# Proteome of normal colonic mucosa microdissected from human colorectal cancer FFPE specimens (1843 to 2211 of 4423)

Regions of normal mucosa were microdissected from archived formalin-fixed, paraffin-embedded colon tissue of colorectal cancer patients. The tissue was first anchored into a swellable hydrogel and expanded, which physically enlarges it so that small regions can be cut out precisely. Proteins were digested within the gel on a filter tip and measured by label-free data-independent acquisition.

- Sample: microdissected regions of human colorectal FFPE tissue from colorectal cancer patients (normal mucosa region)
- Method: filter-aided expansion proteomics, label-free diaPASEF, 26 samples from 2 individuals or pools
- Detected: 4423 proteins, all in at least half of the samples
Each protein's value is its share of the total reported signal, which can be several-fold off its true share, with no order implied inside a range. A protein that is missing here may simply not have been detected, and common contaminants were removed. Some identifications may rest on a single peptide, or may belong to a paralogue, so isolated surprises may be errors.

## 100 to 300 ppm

| gene | protein |
| --- | --- |
| ABCC3 | ATP-binding cassette sub-family C member 3 |
| ABHD12 | Lysophosphatidylserine lipase ABHD12 |
| ADPRS | ADP-ribosylhydrolase ARH3 |
| AGA | N(4)-(beta-N-acetylglucosaminyl)-L-asparaginase |
| AGPAT5 | 1-acyl-sn-glycerol-3-phosphate acyltransferase epsilon |
| AMBP | Protein AMBP |
| ANO10 | Anoctamin-10 |
| ARAF | Serine/threonine-protein kinase A-Raf |
| ATP6V1C1 | V-type proton ATPase subunit C 1 |
| C5 | Complement C5 |
| CARHSP1 | Calcium-regulated heat-stable protein 1 |
| CCDC93 | Coiled-coil domain-containing protein 93 |
| CD53 | Leukocyte surface antigen CD53 |
| CDIPT | CDP-diacylglycerol--inositol 3-phosphatidyltransferase |
| CMPK1 | UMP-CMP kinase |
| COL4A6 | Collagen alpha-6(IV) chain |
| COPS4 | COP9 signalosome complex subunit 4 |
| CORO1B | Coronin-1B |
| DDX5 | Probable ATP-dependent RNA helicase DDX5 |
| DIS3 | Exosome complex exonuclease RRP44 |
| EXOC2 | Exocyst complex component 2 |
| FDXR | NADPH:adrenodoxin oxidoreductase, mitochondrial |
| FMO5 | Flavin-containing monooxygenase 5 |
| GIT2 | ARF GTPase-activating protein GIT2 |
| GLRX | Glutaredoxin-1 |
| HPCAL1 | Hippocalcin-like protein 1 |
| IRGQ | Immunity-related GTPase family Q protein |
| ITPR3 | Inositol 1,4,5-trisphosphate-gated calcium channel ITPR3 |
| LRP1 | Prolow-density lipoprotein receptor-related protein 1 |
| MAGOHB | Protein mago nashi homolog 2 |
| MAP2K3 | Dual specificity mitogen-activated protein kinase kinase 3 |
| MARCKSL1 | MARCKS-related protein |
| MCM2 | DNA replication licensing factor MCM2 |
| MCM6 | DNA replication licensing factor MCM6 |
| MDN1 | Midasin |
| MIA2 | Melanoma inhibitory activity protein 2 |
| MRI1 | Methylthioribose-1-phosphate isomerase |
| MRPL9 | Large ribosomal subunit protein bL9m |
| MTM1 | Myotubularin |
| NAT10 | RNA cytidine acetyltransferase |
| NDUFA13 | NADH dehydrogenase [ubiquinone] 1 alpha subcomplex subunit 13 |
| NDUFB2 | NADH dehydrogenase [ubiquinone] 1 beta subcomplex subunit 2, mitochondrial |
| NDUFB3 | NADH dehydrogenase [ubiquinone] 1 beta subcomplex subunit 3 |
| NFKB1 | Nuclear factor NF-kappa-B p105 subunit |
| NUDC | Nuclear migration protein nudC |
| OXCT1 | Succinyl-CoA:3-ketoacid coenzyme A transferase 1, mitochondrial |
| PBLD | Phenazine biosynthesis-like domain-containing protein |
| PCYT2 | Ethanolamine-phosphate cytidylyltransferase |
| PRRC2C | Protein PRRC2C |
| PTPRC | Receptor-type tyrosine-protein phosphatase C |
| PYM1 | Partner of Y14 and mago |
| RAB27B | Ras-related protein Rab-27B |
| RFC5 | Replication factor C subunit 5 |
| SAFB | Scaffold attachment factor B1 |
| SEC24B | Protein transport protein Sec24B |
| STAT3 | Signal transducer and activator of transcription 3 |
| STMN1 | Stathmin |
| SUN1 | SUN domain-containing protein 1 |
| SUPT5H | Transcription elongation factor SPT5 |
| TKFC | Triokinase/FMN cyclase |
| TMEM256 | Transmembrane protein 256 |
| TNPO1 | Transportin-1 |
| TNS1 | Tensin-1 |
| TRIM25 | E3 ubiquitin/ISG15 ligase TRIM25 |
| TTN | Titin |
| UBE2D3 | Ubiquitin-conjugating enzyme E2 D3 |
| USP9X | Ubiquitin carboxyl-terminal hydrolase 9X |
| UTRN | Utrophin |
| VAMP8 | Vesicle-associated membrane protein 8 |

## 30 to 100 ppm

| symbol | name |
| --- | --- |
| AACS | Acetoacetyl-CoA synthetase |
| ABCB7 | Iron-sulfur clusters transporter ABCB7, mitochondrial |
| ABCC1 | Multidrug resistance-associated protein 1 |
| ABI1 | Abl interactor 1 |
| ACADM | Medium-chain specific acyl-CoA dehydrogenase, mitochondrial |
| ACTG2 | Actin, gamma-enteric smooth muscle |
| ACTL6A | Actin-like protein 6A |
| ACTR1B | Beta-centractin |
| AIDA | Axin interactor, dorsalization-associated protein |
| AIP | AH receptor-interacting protein |
| ALDH3A1 | Aldehyde dehydrogenase, dimeric NADP-preferring |
| ALDOC | Fructose-bisphosphate aldolase C |
| ALYREF | THO complex subunit 4 |
| ANKFY1 | Rabankyrin-5 |
| ANPEP | Aminopeptidase N |
| ANXA13 | Annexin A13 |
| APOL2 | Apolipoprotein L2 |
| APPL2 | DCC-interacting protein 13-beta |
| ARF6 | ADP-ribosylation factor 6 |
| ARHGAP32 | Rho GTPase-activating protein 32 |
| ARHGAP8 | Rho GTPase-activating protein 8 |
| ARHGEF10L | Rho guanine nucleotide exchange factor 10-like protein |
| ASF1A | Histone chaperone ASF1A |
| ATP6AP1 | V-type proton ATPase subunit S1 |
| BAX | Apoptosis regulator BAX |
| BDH2 | Dehydrogenase/reductase SDR family member 6 |
| BZW2 | eIF5-mimic protein 1 |
| C19orf53 | Leydig cell tumor 10 kDa protein homolog |
| C8A | Complement component C8 alpha chain |
| CAB39 | Calcium-binding protein 39 |
| CAMK2D | Calcium/calmodulin-dependent protein kinase type II subunit delta |
| CAPN9 | Calpain-9 |
| CARS2 | Probable cysteine--tRNA ligase, mitochondrial |
| CC2D1A | Coiled-coil and C2 domain-containing protein 1A |
| CCDC22 | Coiled-coil domain-containing protein 22 |
| CCDC9 | Coiled-coil domain-containing protein 9 |
| CCS | Copper chaperone for superoxide dismutase |
| CD44 | CD44 antigen |
| CD46 | Membrane cofactor protein |
| CDS2 | Phosphatidate cytidylyltransferase 2 |
| CELF1 | CUGBP Elav-like family member 1 |
| CGGBP1 | CGG triplet repeat-binding protein 1 |
| CHID1 | Chitinase domain-containing protein 1 |
| CLCC1 | Chloride channel CLIC-like protein 1 |
| CLU | Clusterin |
| CLUH | Clustered mitochondria protein homolog |
| CNOT3 | CCR4-NOT transcription complex subunit 3 |
| CNPY2 | Protein canopy homolog 2 |
| COG1 | Conserved oligomeric Golgi complex subunit 1 |
| COL5A2 | Collagen alpha-2(V) chain |
| COPS5 | COP9 signalosome complex subunit 5 |
| COPS7A | COP9 signalosome complex subunit 7a |
| COQ7 | NADPH-dependent 3-demethoxyubiquinone 3-hydroxylase, mitochondrial |
| CORO1C | Coronin-1C |
| CP | Ceruloplasmin |
| CPE | Carboxypeptidase E |
| CRAT | Carnitine O-acetyltransferase |
| CREB1 | Cyclic AMP-responsive element-binding protein 1 |
| CSNK1A1 | Casein kinase I isoform alpha |
| CST3 | Cystatin-C |
| CSTF2 | Cleavage stimulation factor subunit 2 |
| CTDP1 | RNA polymerase II subunit A C-terminal domain phosphatase |
| CTSC | Dipeptidyl peptidase 1 |
| CYP27A1 | Sterol 26-hydroxylase, mitochondrial |
| CYP2S1 | Cytochrome P450 2S1 |
| DDB2 | DNA damage-binding protein 2 |
| DDX42 | ATP-dependent RNA helicase DDX42 |
| DDX6 | Probable ATP-dependent RNA helicase DDX6 |
| DECR2 | Peroxisomal 2,4-dienoyl-CoA reductase [(3E)-enoyl-CoA-producing] |
| DHRS3 | Short-chain dehydrogenase/reductase 3 |
| DHX29 | ATP-dependent RNA helicase DHX29 |
| DNAJB1 | DnaJ homolog subfamily B member 1 |
| DNAJC13 | DnaJ homolog subfamily C member 13 |
| DPYD | Dihydropyrimidine dehydrogenase [NADP(+)] |
| DUSP23 | Dual specificity protein phosphatase 23 |
| DYNC1LI2 | Cytoplasmic dynein 1 light intermediate chain 2 |
| EEF2K | Eukaryotic elongation factor 2 kinase |
| EFEMP2 | EGF-containing fibulin-like extracellular matrix protein 2 |
| EIF3F | Eukaryotic translation initiation factor 3 subunit F |
| EIF3G | Eukaryotic translation initiation factor 3 subunit G |
| EIF4G2 | Eukaryotic translation initiation factor 4 gamma 2 |
| EIF4H | Eukaryotic translation initiation factor 4H |
| ELANE | Neutrophil elastase |
| ELMOD2 | ELMO domain-containing protein 2 |
| EMC4 | ER membrane protein complex subunit 4 |
| ERO1A | ERO1-like protein alpha |
| ERP29 | Endoplasmic reticulum resident protein 29 |
| ETF1 | Eukaryotic peptide chain release factor subunit 1 |
| ETFDH | Electron transfer flavoprotein-ubiquinone oxidoreductase, mitochondrial |
| EXOSC4 | Exosome complex component RRP41 |
| F13A1 | Coagulation factor XIII A chain |
| FAAH | Fatty-acid amide hydrolase 1 |
| FAM114A2 | Protein FAM114A2 |
| FAM98B | Protein FAM98B |
| FBLN1 | Fibulin-1 |
| FLII | Protein flightless-1 homolog |
| FMC1 | Protein FMC1 homolog |
| FRYL | Protein furry homolog-like |
| G3BP2 | Ras GTPase-activating protein-binding protein 2 |
| GALNT1 | Polypeptide N-acetylgalactosaminyltransferase 1 |
| GBF1 | Golgi-specific brefeldin A-resistance guanine nucleotide exchange factor 1 |
| GBP1 | Guanylate-binding protein 1 |
| GBP2 | Guanylate-binding protein 2 |
| GCC2 | GRIP and coiled-coil domain-containing protein 2 |
| GGT5 | Glutathione hydrolase 5 proenzyme |
| GIMAP1 | GTPase IMAP family member 1 |
| GIPC1 | PDZ domain-containing protein GIPC1 |
| GLUL | Glutamine synthetase |
| GMFG | Glia maturation factor gamma |
| GMIP | GEM-interacting protein |
| GNG2 | Guanine nucleotide-binding protein G(I)/G(S)/G(O) subunit gamma-2 |
| GNL3 | Guanine nucleotide-binding protein-like 3 |
| GOPC | Golgi-associated PDZ and coiled-coil motif-containing protein |
| GPNMB | Transmembrane glycoprotein NMB |
| GPT | Alanine aminotransferase 1 |
| GUSB | Beta-glucuronidase |
| H2BC26 | Histone H2B type 3-B |
| HAPLN1 | Hyaluronan and proteoglycan link protein 1 |
| HEBP2 | Heme-binding protein 2 |
| HLA-DRB1 | HLA class II histocompatibility antigen, DRB1 beta chain |
| HRG | Histidine-rich glycoprotein |
| HSPA2 | Heat shock-related 70 kDa protein 2 |
| IBA57 | Iron-sulfur cluster assembly factor IBA57, mitochondrial |
| ICAM3 | Intercellular adhesion molecule 3 |
| IDE | Insulin-degrading enzyme |
| IER3IP1 | Immediate early response 3-interacting protein 1 |
| IGHV1-18 | Immunoglobulin heavy variable 1-18 |
| IGSF8 | Immunoglobulin superfamily member 8 |
| ILVBL | 2-hydroxyacyl-CoA lyase 2 |
| INTS10 | Integrator complex subunit 10 |
| IPO4 | Importin-4 |
| ISOC1 | Isochorismatase domain-containing protein 1 |
| ITGA4 | Integrin alpha-4 |
| KANK2 | KN motif and ankyrin repeat domain-containing protein 2 |
| KIAA1217 | Sickle tail protein homolog |
| LACTB | Serine beta-lactamase-like protein LACTB, mitochondrial |
| LACTB2 | Endoribonuclease LACTB2 |
| LAMP2 | Lysosome-associated membrane glycoprotein 2 |
| LARP7 | La-related protein 7 |
| LGALS7 | Galectin-7 |
| LNPEP | Leucyl-cystinyl aminopeptidase |
| LSS | Lanosterol synthase |
| MACF1 | Microtubule-actin cross-linking factor 1, isoforms 1/2/3/4/5 |
| MAD1L1 | Mitotic spindle assembly checkpoint protein MAD1 |
| MALT1 | Mucosa-associated lymphoid tissue lymphoma translocation protein 1 |
| MAN2A1 | Alpha-mannosidase 2 |
| MARS1 | Methionine--tRNA ligase, cytoplasmic |
| MATN2 | Matrilin-2 |
| MCAM | Cell surface glycoprotein MUC18 |
| MCM7 | DNA replication licensing factor MCM7 |
| MFAP1 | Microfibrillar-associated protein 1 |
| MMAA | Methylmalonic aciduria type A protein, mitochondrial |
| MROH1 | Maestro heat-like repeat-containing protein family member 1 |
| MRPL17 | Large ribosomal subunit protein bL17m |
| MRPL2 | Large ribosomal subunit protein uL2m |
| MRPL22 | Large ribosomal subunit protein uL22m |
| MRPL27 | Large ribosomal subunit protein bL27m |
| MRPL47 | Large ribosomal subunit protein uL29m |
| MT-ND1 | NADH-ubiquinone oxidoreductase chain 1 |
| MTHFS | 5-formyltetrahydrofolate cyclo-ligase |
| MYCBP2 | E3 ubiquitin-protein ligase MYCBP2 |
| MYH3 | Myosin-3 |
| MYO9B | Unconventional myosin-IXb |
| NBAS | NBAS subunit of NRZ tethering complex |
| NBEAL2 | Neurobeachin-like protein 2 |
| NCSTN | Nicastrin |
| NDUFA7 | NADH dehydrogenase [ubiquinone] 1 alpha subcomplex subunit 7 |
| NDUFB6 | NADH dehydrogenase [ubiquinone] 1 beta subcomplex subunit 6 |
| NECTIN2 | Nectin-2 |
| NFS1 | Cysteine desulfurase |
| NFYC | Nuclear transcription factor Y subunit gamma |
| NHSL3 | NHS-like protein 3 |
| NIT1 | Deaminated glutathione amidase |
| NOLC1 | Nucleolar and coiled-body phosphoprotein 1 |
| NUDCD1 | NudC domain-containing protein 1 |
| NUDCD2 | NudC domain-containing protein 2 |
| NUP133 | Nuclear pore complex protein Nup133 |
| NUP205 | Nuclear pore complex protein Nup205 |
| NUP85 | Nuclear pore complex protein Nup85 |
| OAS3 | 2'-5'-oligoadenylate synthase 3 |
| OAT | Ornithine aminotransferase, mitochondrial |
| OSTC | Oligosaccharyltransferase complex subunit OSTC |
| OSTF1 | Osteoclast-stimulating factor 1 |
| OTULINL | Inactive ubiquitin thioesterase OTULINL |
| PAAF1 | Proteasomal ATPase-associated factor 1 |
| PAPSS1 | Bifunctional 3'-phosphoadenosine 5'-phosphosulfate synthase 1 |
| PARP4 | Protein mono-ADP-ribosyltransferase PARP4 |
| PC | Pyruvate carboxylase, mitochondrial |
| PCK1 | Phosphoenolpyruvate carboxykinase, cytosolic [GTP] |
| PCNP | PEST proteolytic signal-containing nuclear protein |
| PDAP1 | 28 kDa heat- and acid-stable phosphoprotein |
| PDCD6 | Programmed cell death protein 6 |
| PDE3A | cGMP-inhibited 3',5'-cyclic phosphodiesterase 3A |
| PFDN5 | Prefoldin subunit 5 |
| PFN2 | Profilin-2 |
| PGRMC2 | Membrane-associated progesterone receptor component 2 |
| PICALM | Phosphatidylinositol-binding clathrin assembly protein |
| PLAA | Phospholipase A-2-activating protein |
| PLCB3 | 1-phosphatidylinositol 4,5-bisphosphate phosphodiesterase beta-3 |
| PLXDC2 | Plexin domain-containing protein 2 |
| PNPO | Pyridoxine-5'-phosphate oxidase |
| PPAN | Suppressor of SWI4 1 homolog |
| PPID | Peptidyl-prolyl cis-trans isomerase D |
| PPM1G | Protein phosphatase 1G |
| PQBP1 | Polyglutamine-binding protein 1 |
| PRKRA | Interferon-inducible double-stranded RNA-dependent protein kinase activator A |
| PRPF38B | Pre-mRNA-splicing factor 38B |
| PSIP1 | PC4 and SFRS1-interacting protein |
| PSMA2 | Proteasome subunit alpha type-2 |
| PSMB3 | Proteasome subunit beta type-3 |
| PSMC3 | 26S proteasome regulatory subunit 6A |
| PTGS1 | Prostaglandin G/H synthase 1 |
| PTPN1 | Tyrosine-protein phosphatase non-receptor type 1 |
| PUM1 | Pumilio homolog 1 |
| PYCARD | Apoptosis-associated speck-like protein containing a CARD |
| RAB3GAP2 | Rab3 GTPase-activating protein non-catalytic subunit |
| RAB8B | Ras-related protein Rab-8B |
| RABL3 | Rab-like protein 3 |
| RALGAPA2 | Ral GTPase-activating protein subunit alpha-2 |
| RALGAPB | Ral GTPase-activating protein subunit beta |
| RAP1GDS1 | Rap1 GTPase-GDP dissociation stimulator 1 |
| REEP5 | Receptor expression-enhancing protein 5 |
| RFTN1 | Raftlin |
| RIC8A | Chaperone Ric-8A |
| RMDN3 | Regulator of microtubule dynamics protein 3 |
| RNF114 | E3 ubiquitin-protein ligase RNF114 |
| ROCK2 | Rho-associated protein kinase 2 |
| RPL38 | Large ribosomal subunit protein eL38 |
| RPS6KA2 | Ribosomal protein S6 kinase alpha-2 |
| RRP9 | U3 small nucleolar RNA-interacting protein 2 |
| RSU1 | Ras suppressor protein 1 |
| S100A9 | Protein S100-A9 |
| SEC23IP | SEC23-interacting protein |
| SEC63 | Translocation protein SEC63 homolog |
| SEL1L | Protein sel-1 homolog 1 |
| SEPTIN8 | Septin-8 |
| SERPIND1 | Heparin cofactor 2 |
| SH3GLB1 | Endophilin-B1 |
| SH3GLB2 | Endophilin-B2 |
| SH3PXD2B | SH3 and PX domain-containing protein 2B |
| SLC25A4 | ADP/ATP translocase 1 |
| SLC44A1 | Choline transporter-like protein 1 |
| SMARCA4 | SWI/SNF-related matrix-associated actin-dependent regulator of chromatin subfamily A member 4 |
| SMCHD1 | Structural maintenance of chromosomes flexible hinge domain-containing protein 1 |
| SMS | Spermine synthase |
| SNW1 | SNW domain-containing protein 1 |
| SNX4 | Sorting nexin-4 |
| SNX9 | Sorting nexin-9 |
| SPN | Leukosialin |
| STARD10 | START domain-containing protein 10 |
| STAT1 | Signal transducer and activator of transcription 1-alpha/beta |
| STAT6 | Signal transducer and activator of transcription 6 |
| STIM1 | Stromal interaction molecule 1 |
| SWAP70 | Switch-associated protein 70 |
| SYNCRIP | Heterogeneous nuclear ribonucleoprotein Q |
| TBRG4 | FAST kinase domain-containing protein 4 |
| TCEA3 | Transcription elongation factor A protein 3 |
| THYN1 | Thymocyte nuclear protein 1 |
| TMED1 | Transmembrane emp24 domain-containing protein 1 |
| TMEM205 | Transmembrane protein 205 |
| TMEM30B | Cell cycle control protein 50B |
| TNPO3 | Transportin-3 |
| TNS3 | Tensin-3 |
| TOP2B | DNA topoisomerase 2-beta |
| TP53I3 | Quinone oxidoreductase PIG3 |
| TPMT | Thiopurine S-methyltransferase |
| TPP1 | Tripeptidyl-peptidase 1 |
| TRAPPC5 | Trafficking protein particle complex subunit 5 |
| TRAPPC8 | Trafficking protein particle complex subunit 8 |
| TRIOBP | TRIO and F-actin-binding protein |
| TRIP10 | Cdc42-interacting protein 4 |
| TXLNA | Alpha-taxilin |
| TXNL1 | Thioredoxin-like protein 1 |
| TYMP | Thymidine phosphorylase |
| UBAC2 | Ubiquitin-associated domain-containing protein 2 |
| UBTF | Nucleolar transcription factor 1 |
| UCHL3 | Ubiquitin carboxyl-terminal hydrolase isozyme L3 |
| UCHL5 | Ubiquitin carboxyl-terminal hydrolase isozyme L5 |
| UGT2A3 | UDP-glucuronosyltransferase 2A3 |
| UMPS | Uridine 5'-monophosphate synthase |
| USH1C | Harmonin |
| UTP3 | Something about silencing protein 10 |
| VAC14 | Protein VAC14 homolog |
| VPS16 | Vacuolar protein sorting-associated protein 16 homolog |
| VPS26B | Vacuolar protein sorting-associated protein 26B |
| VPS51 | Vacuolar protein sorting-associated protein 51 homolog |
| VWA8 | von Willebrand factor A domain-containing protein 8 |
| WASHC5 | WASH complex subunit 5 |
| WDR82 | WD repeat-containing protein 82 |
| WIPI2 | WD repeat domain phosphoinositide-interacting protein 2 |
| WNK1 | Serine/threonine-protein kinase WNK1 |
| WNK2 | Serine/threonine-protein kinase WNK2 |
| WNT8B | Protein Wnt-8b |
| XAB2 | Pre-mRNA-splicing factor SYF1 |
| XRN2 | 5'-3' exoribonuclease 2 |
| YIPF3 | Protein YIPF3 |
| ZFP91 | E3 ubiquitin-protein ligase ZFP91 |
| ZNF185 | Zinc finger protein 185 |
| ZNF34 | Zinc finger protein 34 |
| ZRANB2 | Zinc finger Ran-binding domain-containing protein 2 |